## Mus musculus Gtf2h2, General transcription factor IIH subunit 2

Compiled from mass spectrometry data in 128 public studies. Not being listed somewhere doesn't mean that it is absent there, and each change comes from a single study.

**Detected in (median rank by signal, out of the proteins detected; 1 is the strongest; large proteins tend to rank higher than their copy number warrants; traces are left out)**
immortalized macrophages	rank 1600 of 4900 (1 study)
spermatocytes	rank 2200 of 7000 (1 study)
spermatogonia	rank 2400 of 7300 (1 study)
round spermatids	rank 2300 of 6100 (2 studies, 1800 to 2900)
testis	rank 3000 of 7200 (5 studies, 2200 to 3800)
gastruloids	rank 2800 of 5500 (1 study)
forebrain excitatory neurons	rank 2600 of 4700 (1 study)
embryonic stem cells	rank 2900 of 5600 (15 studies, middle half 2700 to 3300)
naive CD4+ T cells	rank 2600 of 4500 (1 study)
pluripotent stem cells	rank 3300 of 7000 (1 study)
activated CD4+ T cells	rank 2800 of 4600 (2 studies, 2500 to 3100)
CD4+ T cells	rank 3500 of 7200 (4 studies, 2700 to 5000)
microglia	rank 3500 of 7000 (5 studies, 3400 to 5500)
MIN6 cells	rank 3800 of 8300 (1 study)
podocytes	rank 3600 of 7400 (1 study)
B16-F10 cells	rank 3600 of 7400 (1 study)
blood progenitor cells	rank 3800 of 8300 (1 study)
CD8+ T cells	rank 3500 of 6800 (9 studies, middle half 3200 to 3800)
dorsal root ganglion	rank 4000 of 8800 (2 studies, 2500 to 5500)
hepatoma cells	rank 3900 of 8600 (1 study)
immortalized bone marrow-derived macrophages	rank 3300 of 5600 (2 studies, 3200 to 3500)
lung	rank 4500 of 9700 (1 study)
IMG microglial cells	rank 4000 of 7700 (2 studies, 3400 to 4700)
Hepa 1-6 cells	rank 4100 of 7800 (1 study)
activated B cells	rank 4100 of 7800 (2 studies, 4000 to 4200)
spinal cord macrophages	rank 4300 of 8400 (1 study)
Th2 cells	rank 4000 of 7200 (2 studies, 3600 to 4400)
cytotoxic T cells	rank 3900 of 6700 (4 studies, 3600 to 4400)
BV-2 cells	rank 4000 of 7100 (2 studies, 3900 to 4100)
B cells	rank 3700 of 6000 (1 study)
thymus	rank 4300 of 8000 (1 study)
T cells	rank 4000 of 6800 (2 studies, 3800 to 4200)
Neuro-2a cells	rank 4200 of 7200 (2 studies, 3900 to 4500)
Ba/F3 cells	rank 3700 of 5700 (1 study)
mIMCD3 cells	rank 3700 of 5400 (1 study)
colon	rank 4900 of 9400 (2 studies, 4100 to 5600)
embryonic fibroblasts	rank 4300 of 7300 (8 studies, middle half 3800 to 5000)
MutuDC cells	rank 4100 of 6400 (1 study)
RAW264.7 cells	rank 4000 of 6200 (1 study)
colon epithelial cells	rank 4500 of 7700 (1 study)
CGR8 cells	rank 4000 of 6000 (1 study)
spleen	rank 4700 of 8100 (3 studies, 4100 to 5500)
neuroblastoma tumor	rank 4800 of 8200 (2 studies, 4200 to 5400)
lymph node T cells	rank 4500 of 7000 (1 study)
retina	rank 4600 of 7500 (2 studies, 4000 to 5200)
tenocytes	rank 4300 of 6200 (1 study)
astrocytes	rank 4300 of 6200 (1 study)
lung fibroblasts	rank 4600 of 7100 (1 study)
posterior presomitic mesoderm	rank 4800 of 7800 (1 study)
hippocampal neurons	rank 4900 of 8000 (1 study)
hematopoietic progenitor cells	rank 4500 of 6600 (1 study)
NIH-3T3 cells	rank 4600 of 6800 (1 study)
somites	rank 4800 of 7500 (1 study)
peritoneal macrophages	rank 4600 of 6800 (1 study)
glomeruli	rank 5600 of 9700 (1 study)
pancreatic cancer cells	rank 4800 of 7100 (1 study)
bone marrow	rank 5000 of 7600 (2 studies, 3900 to 6100)
anterior presomitic mesoderm	rank 5000 of 7500 (1 study)
primary neurons	rank 5600 of 9200 (1 study)
C2C12 cells	rank 5000 of 7200 (1 study)
liver	rank 5100 of 7300 (7 studies, 2100 to 6000)
subcutaneous adipose tissue	rank 5600 of 8700 (1 study)
visceral adipose tissue	rank 5600 of 8700 (1 study)
hippocampus	rank 5600 of 8400 (1 study)

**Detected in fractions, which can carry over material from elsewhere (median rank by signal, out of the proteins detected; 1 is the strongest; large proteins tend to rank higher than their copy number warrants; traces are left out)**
stem cells, chromatin	rank 140 of 4300 (1 study)
embryonic stem cells, chromatin	rank 1200 of 7900 (1 study)

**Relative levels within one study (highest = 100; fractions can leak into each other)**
microglia 100, BV-2 cells 70, cultured microglia 29
fractions of neural stem cells: nucleus 100, whole 38, cytosol 19

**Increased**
anti-IgM (40 h) vs naive, in B cells purified from lymph nodes of adult C57BL/6 mice: 1.7-fold (n=3)
anti-IgM + anti-CD40 (40 h) vs naive, in B cells purified from lymph nodes of adult C57BL/6 mice: 1.9-fold (n=3)
anti-IgM + anti-CD40 + IL-4 (40 h) vs naive, in B cells purified from lymph nodes of adult C57BL/6 mice: 1.8-fold (n=3)
anti-IgM + IL-4 (40 h) vs naive, in B cells purified from lymph nodes of adult C57BL/6 mice: 1.6-fold (n=3)
CD3/CD28 activation for 48 h vs non-stimulated, empty vector, in primary CD4+ T cells from mice transduced with an empty vector: 1.8-fold (n=4)
day 3 vs day 0 of reprogramming, wild-type, in mouse embryonic fibroblasts and early iPSC colonies during reprogramming with Yamanaka factors: 2.1-fold (n=3)
day 3 vs day 0 of reprogramming, CYLD-deficient, in mouse embryonic fibroblasts and early iPSC colonies during reprogramming with Yamanaka factors: 1.7-fold (n=3)
Clpp knockout vs control, both with non-targeting siRNA, in immortalized mouse embryonic fibroblasts: quantified only in CLPP KO (n=3)
Lonp1 siRNA knockdown (48 h) vs non-targeting siRNA, in immortalized mouse embryonic fibroblasts: quantified only in LONP1 KD (n=3)
LPS (6 h) vs untreated, in immortalized mouse macrophages (wild type): 2.2-fold (n=3)
LPS (24 h) vs untreated, in immortalized mouse macrophages (wild type): 1.7-fold (n=3)
LPS (6 h) vs untreated, in MARCKS knockout cells, in immortalized mouse macrophages with CRISPR MARCKS knockout: 2-fold (n=3)
LPS (24 h) vs untreated, in MARCKS knockout cells, in immortalized mouse macrophages with CRISPR MARCKS knockout: 2-fold (n=3)
ethanol vs untreated, in wild-type cells, in mouse kidney medullary (KM) cells: quantified only in WT EtOH (n=3)
32 °C vs 37 °C, both in 350 mOsm/l medium, in quiescent primary lung fibroblasts from mice, grown to confluence in culture: 1.6-fold (n=2)
osmotic stress (sucrose 450 mosm/L, 24 h) vs control medium, both Bpgm knockdown, in mouse embryonic fibroblast (MEF) cells: 3.5-fold (n=5)

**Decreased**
Compound 27 Elovl1 inhibitor (7 days) vs vehicle, in membrane fraction of bone marrow cells from INR leukemic mice co-cultured with bone marrow endothelial cells: 1.6-fold (n=3)
Lonp1 siRNA knockdown vs non-targeting siRNA, both in Clpp knockout cells, in immortalized mouse embryonic fibroblasts: quantified only in CLPP KO (n=3)
96 h vs 0 h, in mouse embryonic stem cell-derived gastruloids: 1.6-fold (n=3)
IgE and IL-4 vs untreated, in cultured primary mouse mast cells: quantified only in untreated (n=4)
IgE and IL-33 vs untreated, in cultured primary mouse mast cells: 1.9-fold (n=4)
IgE, IL-4 and IL-33 vs untreated, in cultured primary mouse mast cells: 2.9-fold (n=4)
postnatal day 5 vs day 2, in oocytes isolated from mouse ovaries: 2.8-fold (n=6)
IFN-γ and LPS (24 h) vs untreated, in mouse RAW264.7 macrophage cell line: 2-fold (n=3, technical repeats)

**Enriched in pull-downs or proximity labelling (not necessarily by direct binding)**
HA-IKZF1 wild-type pull-down vs control cells pull-down, in anti-HA pull-downs from mouse B3 pre-B cells: 11-fold (n=3)
Klf2 pull-down vs control pull-down, in nuclear extracts of mouse embryonic stem cells incubated with beads: 3.5-fold (n=2, technical repeats)
FLAG-Eif4a2 isoform 1 pull-down vs empty FLAG vector, in anti-FLAG pull-downs from Eif4a2-knockout mouse embryonic stem cells: quantified only in Eif4a2 iso1 (n=3)
5' triphosphate ssRNA vs 5' hydroxyl ssRNA, in nucleic acid affinity pull-downs from lysates of mouse RAW 264.7 macrophages: quantified only in ssRNA-PPP (n=4)

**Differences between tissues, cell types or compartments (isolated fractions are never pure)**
kidney vs liver, ZT7, in Mus musculus nuclear extract: 1.6-fold lower (n=3)
lung vs liver, ZT7, in Mus musculus nuclear extract: 2.3-fold lower (n=3)
nucleus vs whole cell input, in mouse neural stem cells: 2.6-fold higher (n=4)
nucleus vs cytosol, in mouse neural stem cells: 5.4-fold higher (n=4)